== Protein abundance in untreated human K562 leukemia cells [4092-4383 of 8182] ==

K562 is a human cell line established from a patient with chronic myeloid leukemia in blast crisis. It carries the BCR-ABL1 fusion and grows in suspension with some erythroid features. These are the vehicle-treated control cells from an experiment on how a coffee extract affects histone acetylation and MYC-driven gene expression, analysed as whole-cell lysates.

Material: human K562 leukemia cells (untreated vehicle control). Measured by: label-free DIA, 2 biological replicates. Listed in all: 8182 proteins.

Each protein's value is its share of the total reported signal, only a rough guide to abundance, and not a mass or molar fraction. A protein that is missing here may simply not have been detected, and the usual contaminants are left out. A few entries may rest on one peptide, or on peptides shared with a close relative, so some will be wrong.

RTL1: 27 ppm; PALS1: 27 ppm; NFATC2IP: 27 ppm; FCGRT: 27 ppm; MAPKAP1: 27 ppm; CPSF4: 27 ppm; KIF16B: 27 ppm; MPG: 27 ppm; LAMC1: 27 ppm; ZC3H7B: 27 ppm; KCNH2: 27 ppm; YIPF5: 27 ppm; ZBTB8OS: 27 ppm; DENND6A: 27 ppm; INO80B: 27 ppm.
TRMT10A: 27 ppm; KDM4A: 27 ppm; MBNL2: 27 ppm; PIGS: 27 ppm; GPAA1: 27 ppm; MIB2: 27 ppm; ABRAXAS1: 27 ppm; NUDT1: 27 ppm; RWDD2B: 27 ppm; TBC1D2B: 27 ppm; E4F1: 27 ppm; FTSJ1: 27 ppm; ATF2: 27 ppm; NDOR1: 27 ppm; TAF9B: 27 ppm.
ZFP91: 27 ppm; NFIC: 27 ppm; CALM1/CALM2/CALM3: 27 ppm; NCAPG2: 27 ppm; SYNJ1: 27 ppm; MICB: 27 ppm; ISCA2: 27 ppm; SLC30A7: 27 ppm; EIF1B: 27 ppm; TSEN34: 27 ppm; RRAS2: 27 ppm; SH3BP1: 27 ppm; NAA40: 27 ppm; BCKDK: 27 ppm; ARF4: 27 ppm.
MLF2: 27 ppm; IFI30: 27 ppm; TRAF3: 27 ppm; TRAK1: 27 ppm; EDEM2: 27 ppm; NHERF2: 27 ppm; TUBGCP5: 27 ppm; SHC1: 27 ppm; USF1: 27 ppm; IFT70A: 27 ppm; TLE3: 27 ppm; SRP19: 27 ppm; HOXB4: 27 ppm; HAUS3: 27 ppm; CCDC8: 27 ppm.
ZNF787: 27 ppm; WASHC4: 27 ppm; FOXJ3: 27 ppm; PSD4: 27 ppm; FBXO21: 26 ppm; CSK: 26 ppm; GPN3: 26 ppm; KGD4: 26 ppm; MBLAC2: 26 ppm; ARMC2: 26 ppm, found in 1 of 2; TRAFD1: 26 ppm; USP20: 26 ppm; TEFM: 26 ppm; ODR4: 26 ppm; TSTD2: 26 ppm.
KIFC3: 26 ppm; RSF1: 26 ppm; APPL1: 26 ppm; ISG20L2: 26 ppm; NSDHL: 26 ppm; DNAJC17: 26 ppm; KDM3A: 26 ppm; IQSEC1: 26 ppm; MAGEC2: 26 ppm; MUC1: 26 ppm; SPARC: 26 ppm; PKN1: 26 ppm; BPHL: 26 ppm; STXBP1: 26 ppm; RHOBTB3: 26 ppm.
TYW1: 26 ppm; MMADHC: 26 ppm; GINS4: 26 ppm; UBE2T: 26 ppm; PPP6C: 26 ppm; PALS2: 26 ppm; HMG20A: 26 ppm; NKIRAS2: 26 ppm; CDC42EP4: 26 ppm; SMG7: 26 ppm; TTC28: 26 ppm; UPRT: 26 ppm; PPP1R21: 26 ppm; TUBGCP2: 26 ppm; CTCFL: 26 ppm.
ERCC3: 26 ppm; DPH1: 26 ppm; MED13: 26 ppm; CENPT: 26 ppm; PHACTR2: 26 ppm; REPS1: 26 ppm; DCAF16: 26 ppm; WASHC5: 26 ppm; KIFAP3: 26 ppm; RTN4IP1: 26 ppm; FHL1: 26 ppm; WAC: 26 ppm; PTK2B: 26 ppm; SCRN3: 26 ppm; AAR2: 26 ppm.
AK1: 26 ppm; BLOC1S4: 26 ppm; ORC1: 26 ppm; MOCOS: 26 ppm; STK38: 26 ppm; ELP4: 26 ppm; NEPRO: 26 ppm; OTULIN: 26 ppm; CCDC137: 26 ppm; EYA3: 26 ppm; STON2: 26 ppm; NFX1: 26 ppm; MAN1A2: 26 ppm; PLS1: 26 ppm; ANAPC4: 26 ppm.
RHEB: 25 ppm; YJU2: 25 ppm; PHC2: 25 ppm; BRD2: 25 ppm; MRPL13: 25 ppm; MOSPD2: 25 ppm; CENPH: 25 ppm; PHKG2: 25 ppm; RNF8: 25 ppm; WDR76: 25 ppm; VPS37A: 25 ppm; SLC44A1: 25 ppm; STK39: 25 ppm; TRAPPC8: 25 ppm; OFD1: 25 ppm.
OSBPL2: 25 ppm; EGLN1: 25 ppm; SLBP: 25 ppm; SDHAF4: 25 ppm; ZNF14: 25 ppm; EXTL3: 25 ppm; ZKSCAN4: 25 ppm; KLHL36: 25 ppm; TMEM123: 25 ppm; MELK: 25 ppm; TAF10: 25 ppm; ZNF48: 25 ppm; FPGT: 25 ppm; GMPR: 25 ppm; SETD2: 25 ppm.
ZNF629: 25 ppm; MRPS25: 25 ppm; DVL2: 25 ppm; ARHGAP28: 25 ppm; EIF4ENIF1: 25 ppm; POLR2H: 25 ppm; GNPTG: 25 ppm; EXOSC7: 25 ppm; ERCC4: 25 ppm; SORBS1: 25 ppm; ADGRE5: 25 ppm; PNKP: 25 ppm; COQ9: 25 ppm; PLPBP: 25 ppm; DPP8: 25 ppm.
CIZ1: 25 ppm; MCM8: 25 ppm; FBXO3: 25 ppm; SFSWAP: 25 ppm; KBTBD7: 25 ppm; RNF126: 25 ppm; ZNF324: 25 ppm; SGO1: 25 ppm; MTMR2: 25 ppm; CCNA2: 25 ppm; HSD17B7: 25 ppm; VPS52: 25 ppm; VAV2: 25 ppm; ZDHHC8: 25 ppm; BCL10: 25 ppm.
LYRM7: 25 ppm; MTA1: 25 ppm; NPC1: 25 ppm; PYGO2: 25 ppm; SPC25: 25 ppm; CRIPT: 25 ppm; NTHL1: 25 ppm; RILP: 25 ppm; EIF3F: 25 ppm; KIF5A: 25 ppm; IGSF3: 25 ppm; CRELD1: 25 ppm; MGAT2: 25 ppm; MYLK3: 25 ppm; IBTK: 25 ppm.
ITSN1: 25 ppm; TRMT44: 25 ppm; ST7: 25 ppm; CARS2: 25 ppm; AFG1L: 24 ppm; MKLN1: 24 ppm; SLC30A9: 24 ppm; ZNF639: 24 ppm; RING1: 24 ppm; FANCA: 24 ppm; LONP2: 24 ppm; QRSL1: 24 ppm; DSG2: 24 ppm; SAR1A: 24 ppm; AFF1: 24 ppm.
HIRA: 24 ppm; BCAR1: 24 ppm; TEX11: 24 ppm; HELB: 24 ppm; ANKRD54: 24 ppm; SZRD1: 24 ppm; FADS1: 24 ppm; DXO: 24 ppm; PPP1R3E: 24 ppm; ACE: 24 ppm; ARPC4: 24 ppm; STK11: 24 ppm; CD58: 24 ppm; DSN1: 24 ppm; IRS2: 24 ppm.
STIM2: 24 ppm; MRPL47: 24 ppm; GMPPA: 24 ppm; GBA1: 24 ppm; RAD51: 24 ppm; SEC22B: 24 ppm; OPHN1: 24 ppm; FAR1: 24 ppm, found in 1 of 2; NOP9: 24 ppm; HSPA2: 24 ppm, found in 1 of 2; RTN3: 24 ppm; VPS29: 24 ppm; NIPSNAP2: 24 ppm; ZNF35: 24 ppm; SNX14: 24 ppm.
ISY1: 24 ppm; KCMF1: 24 ppm; ZNF24: 24 ppm; MAP3K6: 24 ppm; CEPT1: 24 ppm; GEMIN6: 24 ppm; DNMT3A: 24 ppm; VPS50: 24 ppm; OS9: 24 ppm; UCK1: 24 ppm; MTPN: 24 ppm; CABIN1: 24 ppm; PXN: 24 ppm; SETD3: 24 ppm; MSTO1: 24 ppm.
CCNT2: 24 ppm; CCSER2: 24 ppm; DNAJC13: 24 ppm; ROBO1: 24 ppm; TNFRSF10A: 24 ppm; UBL5: 24 ppm; TENT2: 24 ppm; DPY19L4: 24 ppm; TAF5: 24 ppm; FAM83A: 24 ppm; FAM234A: 24 ppm; TRAF7: 24 ppm; PYCR2: 24 ppm; CLSPN: 24 ppm; RNASEH2B: 24 ppm.
CROCC: 24 ppm; ZBTB7B: 24 ppm; PRKAG1: 24 ppm; ZBTB40: 24 ppm; POMT1: 24 ppm; FKBP7: 24 ppm; DCAF4L2: 24 ppm.